**PS O-20:3_22:4**

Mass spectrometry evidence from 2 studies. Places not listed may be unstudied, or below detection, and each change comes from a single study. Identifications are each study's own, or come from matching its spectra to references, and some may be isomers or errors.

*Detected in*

- blood serum (Rattus norvegicus) — 1 study
- gastrocnemius muscle (Rattus norvegicus) — 1 study
- heart (Rattus norvegicus) — 1 study
- kidney (Rattus norvegicus) — 1 study
- lung (Rattus norvegicus) — 1 study
- brown adipose tissue (Rattus norvegicus) — 1 study
- white adipose tissue (Rattus norvegicus) — 1 study